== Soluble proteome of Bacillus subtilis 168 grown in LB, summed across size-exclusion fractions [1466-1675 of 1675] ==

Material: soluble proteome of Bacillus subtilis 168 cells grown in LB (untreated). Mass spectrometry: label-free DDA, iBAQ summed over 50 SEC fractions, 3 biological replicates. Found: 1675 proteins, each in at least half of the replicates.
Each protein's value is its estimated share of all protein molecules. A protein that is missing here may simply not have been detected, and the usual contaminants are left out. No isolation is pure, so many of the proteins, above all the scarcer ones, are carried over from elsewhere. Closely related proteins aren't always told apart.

rank,gene,protein_name,abundance (ppm),found_in
1466,dnaD,Replicative helicase loading/DNA remodeling protein DnaD,2.2,3/3
1467,ytbE,Uncharacterized oxidoreductase YtbE,2.1,3/3
1468,ywqK,Immunity protein YwqK,2.1,2/3
1469,bmrR,Multidrug-efflux transporter 1 regulator,2.1,3/3
1470,efeM,Iron uptake system component EfeM,2,3/3
1471,ppsA,Plipastatin synthase subunit A,2,3/3
1472,sigW,ECF RNA polymerase sigma factor SigW,2,2/3
1473,yuiF,Putative amino acid transporter YuiF,2,3/3
1474,ygaD,Putative multidrug export ATP-binding/permease protein YgaD,2,3/3
1475,yoaF,Uncharacterized protein YoaF,2,2/3
1476,dinG,3'-5' exonuclease DinG,2,3/3
1477,carB,Carbamoyl phosphate synthase arginine-specific large chain,2,3/3
1478,ynaD,Uncharacterized N-acetyltransferase YnaD,2,3/3
1479,phoR,Alkaline phosphatase synthesis sensor protein PhoR,2,3/3
1480,kduD,2-dehydro-3-deoxy-D-gluconate 5-dehydrogenase,2,3/3
1481,malL,"Oligo-1,6-glucosidase 1",2,3/3
1482,ecfA,Energy-coupling factor transporter ATP-binding protein EcfA1,1.9,3/3
1483,yodB,HTH-type transcriptional regulator YodB,1.9,3/3
1484,moeB,Molybdopterin-synthase adenylyltransferase,1.8,3/3
1485,uppP,Undecaprenyl-diphosphatase,1.8,2/3
1486,flhP,Flagellar hook-basal body complex protein FlhP,1.8,3/3
1487,purF,Amidophosphoribosyltransferase,1.8,3/3
1488,fni,Isopentenyl-diphosphate delta-isomerase,1.8,3/3
1489,ywhC,Putative zinc metalloprotease YwhC,1.8,3/3
1490,levE,PTS system fructose-specific EIIB component,1.8,2/3
1491,walK,Sensor histidine kinase WalK,1.7,3/3
1492,ispD,2-C-methyl-D-erythritol 4-phosphate cytidylyltransferase,1.7,3/3
1493,yyaP,Uncharacterized protein YyaP,1.7,3/3
1494,yacP,Uncharacterized protein YacP,1.7,2/3
1495,oppF,Oligopeptide transport ATP-binding protein OppF,1.7,3/3
1496,yqcF,Immunity protein YqcF,1.7,3/3
1497,yqxC,Putative rRNA methyltransferase YqxC,1.7,2/3
1498,ppaX,Pyrophosphatase PpaX,1.7,3/3
1499,melA,Alpha-galactosidase,1.7,3/3
1500,aldX,Putative aldehyde dehydrogenase AldX,1.7,3/3
1501,ecfT,Energy-coupling factor transporter transmembrane protein EcfT,1.6,3/3
1502,mdxK,Maltose phosphorylase,1.6,3/3
1503,minJ,Cell division topological determinant MinJ,1.6,3/3
1504,ylmB,N-formyl-4-amino-5-aminomethyl-2-methylpyrimidine deformylase,1.6,3/3
1505,gutR,Transcription activator GutR,1.6,3/3
1506,ureA,Urease subunit gamma,1.6,3/3
1507,yqgX,Probable metallo-hydrolase YqgX,1.6,2/3
1508,menC,o-succinylbenzoate synthase,1.6,3/3
1509,yvgL,Putative ABC transporter substrate-binding lipoprotein YvgL,1.5,2/3
1510,yopJ,SPbeta prophage-derived uncharacterized protein YopJ,1.5,2/3
1511,yybA,Uncharacterized HTH-type transcriptional regulator YybA,1.5,2/3
1512,yerC,Uncharacterized protein YerC,1.5,3/3
1513,ytkD,Putative 8-oxo-dGTP diphosphatase YtkD,1.5,3/3
1514,mhqN,Putative NAD(P)H nitroreductase MhqN,1.5,2/3
1515,frr,Ribosome-recycling factor,1.5,2/3
1516,lytF,Peptidoglycan endopeptidase LytF,1.5,2/3
1517,yokK,SPbeta prophage-derived uncharacterized protein YokK,1.5,3/3
1518,yocH,Cell wall-binding protein YocH,1.5,3/3
1519,ggaB,Minor teichoic acid biosynthesis protein GgaB,1.4,3/3
1520,yhcA,Uncharacterized MFS-type transporter YhcA,1.4,2/3
1521,ycdB,Uncharacterized protein YcdB,1.4,3/3
1522,yjcK,Probable N-acetyltransferase YjcK,1.4,3/3
1523,acoA,"Acetoin:2,6-dichlorophenolindophenol oxidoreductase subunit alpha",1.4,3/3
1524,iolX,scyllo-inositol 2-dehydrogenase (NAD(+)),1.4,2/3
1525,yyzM,Uncharacterized protein YyzM,1.4,2/3
1526,yqgB,Uncharacterized protein YqgB,1.4,3/3
1527,rodA,Peptidoglycan glycosyltransferase RodA,1.4,3/3
1528,thiL,Thiamine-monophosphate kinase,1.4,2/3
1529,yvaF,Uncharacterized HTH-type transcriptional regulator YvaF,1.4,3/3
1530,prkA,ATP-dependent protease PrkA,1.3,3/3
1531,ydjG,Uncharacterized protein YdjG,1.3,3/3
1532,yogA,Uncharacterized zinc-type alcohol dehydrogenase-like protein YogA,1.3,2/3
1533,lcfB,Long-chain-fatty-acid--CoA ligase,1.3,3/3
1534,nth,Endonuclease III,1.3,2/3
1535,cysE,Serine acetyltransferase,1.3,3/3
1536,rapA,Response regulator aspartate phosphatase A,1.3,2/3
1537,pgsA,CDP-diacylglycerol--glycerol-3-phosphate 3-phosphatidyltransferase,1.3,2/3
1538,ykuM,Uncharacterized HTH-type transcriptional regulator YkuM,1.3,3/3
1539,yugP,Putative membrane protease YugP,1.3,2/3
1540,ecsB,Protein EcsB,1.2,3/3
1541,yisP,Farnesyl diphosphate phosphatase YisP,1.2,3/3
1542,rsbX,Phosphoserine phosphatase RsbX,1.2,2/3
1543,xkdK,Phage-like element PBSX protein XkdK,1.2,3/3
1544,nin,DNA-entry nuclease inhibitor,1.2,2/3
1545,acuC,Acetoin utilization protein AcuC,1.2,3/3
1546,uxaB,Altronate oxidoreductase,1.2,3/3
1547,artQ,Arginine transport system permease protein ArtQ,1.2,3/3
1548,yobM/yokH,Uncharacterized protein YobM,1.2,3/3
1549,ywoF,Uncharacterized protein YwoF,1.2,2/3
1550,yvbU,Uncharacterized HTH-type transcriptional regulator YvbU,1.2,2/3
1551,licR,Probable licABCH operon regulator,1.1,3/3
1552,nfeD1,Membrane protein NfeD1b,1.1,3/3
1553,tagB,Teichoic acid glycerol-phosphate primase,1.1,3/3
1554,ypgQ,Uncharacterized protein YpgQ,1.1,3/3
1555,sigI,RNA polymerase sigma factor SigI,1.1,3/3
1556,yugU,UPF0047 protein YugU,1.1,2/3
1557,ymaE,Uncharacterized protein YmaE,1.1,3/3
1558,ybaJ,Uncharacterized methyltransferase YbaJ,1.1,2/3
1559,treR,HTH-type transcriptional regulator TreR,1.1,2/3
1560,ythP,Uncharacterized ABC transporter ATP-binding protein YthP,1.1,2/3
1561,yueI,Uncharacterized protein YueI,1.1,2/3
1562,resC,Cytochrome c biogenesis protein ResC,1,2/3
1563,ydeI,Uncharacterized protein YdeI,1,3/3
1564,efeU,Iron permease EfeU,1,3/3
1565,ohrB,Organic hydroperoxide resistance protein OhrB,1,2/3
1566,kdgR,HTH-type transcriptional regulator KdgR,1,2/3
1567,nupG,Purine nucleoside transport protein NupG,1,2/3
1568,flhF,Flagellar biosynthesis protein FlhF,1,3/3
1569,ymaB,Protein YmaB,1,3/3
1570,ypbG,Uncharacterized protein YpbG,1,3/3
1571,ywnH,Putative phosphinothricin acetyltransferase YwnH,1,2/3
1572,scmP,N-acetylcysteine deacetylase,0.99,3/3
1573,cadA,"Cadmium, zinc and cobalt-transporting ATPase",0.96,3/3
1574,rfbB,"dTDP-glucose 4,6-dehydratase",0.96,3/3
1575,acdA,Acyl-CoA dehydrogenase,0.94,3/3
1576,gdh,Glucose 1-dehydrogenase,0.93,2/3
1577,ydbT,UPF0699 transmembrane protein YdbT,0.93,3/3
1578,ybgG,Homocysteine S-methyltransferase YbgG,0.9,2/3
1579,fliF,Flagellar M-ring protein,0.89,2/3
1580,xylB,Xylulose kinase,0.88,2/3
1581,malS,NAD-dependent malic enzyme 3,0.88,3/3
1582,xkdV,Phage-like element PBSX protein XkdV,0.88,2/3
1583,dhbF,Dimodular nonribosomal peptide synthase,0.87,3/3
1584,exuR,Probable HTH-type transcriptional repressor ExuR,0.85,2/3
1585,yddQ,Uncharacterized isochorismatase family protein YddQ,0.85,2/3
1586,tlpC,Methyl-accepting chemotaxis protein TlpC,0.85,3/3
1587,ykuN,Probable flavodoxin 1,0.84,3/3
1588,priA,Replication restart protein PriA,0.83,3/3
1589,ywpJ,Phosphatase YwpJ,0.82,2/3
1590,yhcW,Putative phosphatase YhcW,0.82,2/3
1591,pyrE,Orotate phosphoribosyltransferase,0.81,2/3
1592,glpQ,Glycerophosphodiester phosphodiesterase,0.81,3/3
1593,oxdD,Oxalate decarboxylase OxdD,0.8,2/3
1594,yfiV,Uncharacterized HTH-type transcriptional regulator YfiV,0.8,2/3
1595,pyrF,Orotidine 5'-phosphate decarboxylase,0.79,3/3
1596,bbmA,Intracellular maltogenic amylase,0.78,3/3
1597,yccK,Uncharacterized oxidoreductase YccK,0.78,2/3
1598,citR,HTH-type transcriptional regulator CitR,0.76,3/3
1599,xylA,Xylose isomerase,0.76,2/3
1600,yitT,UPF0750 membrane protein YitT,0.74,2/3
1601,thiC,Phosphomethylpyrimidine synthase,0.74,3/3
1602,yvkC,Uncharacterized phosphotransferase YvkC,0.74,3/3
1603,xynB,Beta-xylosidase,0.73,3/3
1604,yczG,Uncharacterized HTH-type transcriptional regulator YczG,0.72,2/3
1605,padC,Phenolic acid decarboxylase PadC,0.7,3/3
1606,rocE,Amino-acid permease RocE,0.7,2/3
1607,ltaS2,Lipoteichoic acid synthase 2,0.69,3/3
1608,tilS,tRNA(Ile)-lysidine synthase,0.69,2/3
1609,ylqG,Uncharacterized protein YlqG,0.69,3/3
1610,yqjL,Uncharacterized protein YqjL,0.68,2/3
1611,ydbA,Uncharacterized protein YdbA,0.67,2/3
1612,yxkD,UPF0750 membrane protein YxkD,0.66,3/3
1613,flhO,Flagellar hook-basal body complex protein FlhO,0.66,3/3
1614,ywqA,Putative ATP-dependent helicase/translocase YwqA,0.65,3/3
1615,mtlR,Transcriptional regulator MtlR,0.63,3/3
1616,yfjP,Putative DNA-3-methyladenine glycosylase YfjP,0.63,3/3
1617,gdpP,Cyclic-di-AMP phosphodiesterase GdpP,0.61,3/3
1618,parE,DNA topoisomerase 4 subunit B,0.61,2/3
1619,yopC,Putative toxin YopC,0.61,2/3
1620,ureC,Urease subunit alpha,0.59,3/3
1621,yrbC,Probable transcriptional regulatory protein YrbC,0.58,2/3
1622,ykvZ,Uncharacterized HTH-type transcriptional regulator YkvZ,0.56,3/3
1623,ycdG,"Probable oligo-1,6-glucosidase 2",0.56,3/3
1624,cheC,CheY-P phosphatase CheC,0.54,2/3
1625,yoaH,Putative methyl-accepting chemotaxis protein YoaH,0.53,2/3
1626,ydeM,Uncharacterized protein YdeM,0.53,3/3
1627,yhjH,Uncharacterized HTH-type transcriptional regulator YhjH,0.52,3/3
1628,rsbRD,RsbT co-antagonist protein RsbRD,0.5,3/3
1629,ydjO,Uncharacterized protein YdjO,0.49,2/3
1630,proH,Pyrroline-5-carboxylate reductase 1,0.49,2/3
1631,yitA,Probable sulfate adenylyltransferase,0.48,2/3
1632,yvfU,Uncharacterized transcriptional regulatory protein YvfU,0.47,2/3
1633,ywoH,Uncharacterized HTH-type transcriptional regulator YwoH,0.46,3/3
1634,ydhK,Uncharacterized protein YdhK,0.45,2/3
1635,bacC,Dihydroanticapsin 7-dehydrogenase,0.45,2/3
1636,iolE,Inosose dehydratase,0.43,3/3
1637,spoVID,Stage VI sporulation protein D,0.43,3/3
1638,adhA,Probable formaldehyde dehydrogenase AdhA,0.42,3/3
1639,yckA,Probable amino-acid ABC transporter permease protein YckA,0.41,2/3
1640,dppA,D-aminopeptidase,0.41,3/3
1641,pksJ,Polyketide synthase PksJ,0.41,2/3
1642,ywqJ,Toxin YwqJ,0.4,2/3
1643,gudD,Probable glucarate dehydratase,0.4,3/3
1644,mgtE,Magnesium transporter MgtE,0.39,3/3
1645,gucD,Alpha-ketoglutaric semialdehyde dehydrogenase,0.38,3/3
1646,ureB,Urease subunit beta,0.37,2/3
1647,malK,Sensor histidine kinase MalK,0.37,2/3
1648,amiN,Amicoumacin kinase,0.37,2/3
1649,kdgK,2-dehydro-3-deoxygluconokinase,0.35,2/3
1650,ylbC,Uncharacterized membrane protein YlbC,0.35,2/3
1651,tagC,Putative major teichoic acid biosynthesis protein C,0.34,3/3
1652,yfiR,Uncharacterized HTH-type transcriptional regulator YfiR,0.34,2/3
1653,recF,DNA replication and repair protein RecF,0.34,2/3
1654,yhfS,Putative acetyl-CoA C-acetyltransferase YhfS,0.34,3/3
1655,yprA,Uncharacterized ATP-dependent helicase YprA,0.34,3/3
1656,yfhO,Uncharacterized protein YfhO,0.33,3/3
1657,ydaN,Uncharacterized protein YdaN,0.32,3/3
1658,rhaA,L-rhamnose isomerase,0.32,2/3
1659,ytxD,Uncharacterized protein YtxD,0.32,3/3
1660,moaB,Molybdenum cofactor biosynthesis protein B,0.32,2/3
1661,resB,Cytochrome c biogenesis protein ResB,0.32,3/3
1662,ypbS,Uncharacterized protein YpbS,0.3,2/3
1663,yfmG,Uncharacterized protein YfmG,0.28,3/3
1664,ilvH,Acetolactate synthase small subunit,0.28,2/3
1665,flhA,Flagellar biosynthesis protein FlhA,0.26,3/3
1666,ydfL,Uncharacterized HTH-type transcriptional regulator YdfL,0.23,2/3
1667,yjiB,Putative cytochrome P450 YjiB,0.22,2/3
1668,yokL,SPbeta prophage-derived uncharacterized N-acetyltransferase YokL,0.21,2/3
1669,ypiP,Uncharacterized protein YpiP,0.2,2/3
1670,recQ,ATP-dependent DNA helicase RecQ,0.19,2/3
1671,rapK,Regulatory protein RapK,0.18,2/3
1672,nadC,Probable nicotinate-nucleotide pyrophosphorylase [carboxylating],0.15,2/3
1673,yisV,Uncharacterized HTH-type transcriptional regulator YisV,0.11,2/3
1674,mprF,Phosphatidylglycerol lysyltransferase,0.1,2/3
1675,ppsC,Plipastatin synthase subunit C,0.098,2/3